== Nuclear autoantigenic sperm protein (Nasp), Cavia porcellus ==

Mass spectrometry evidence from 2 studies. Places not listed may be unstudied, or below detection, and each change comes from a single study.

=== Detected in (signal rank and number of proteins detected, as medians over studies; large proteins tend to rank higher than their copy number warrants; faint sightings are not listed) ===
sclera  no. 840 of 6100 (1 study)
retina  no. 990 of 6600 (1 study)
choroid  no. 1200 of 6700 (1 study)

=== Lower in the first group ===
aortic constriction plus isoproterenol heart failure vs sham control [left ventricle free wall of guinea pig hearts]: 1.3× (n=4)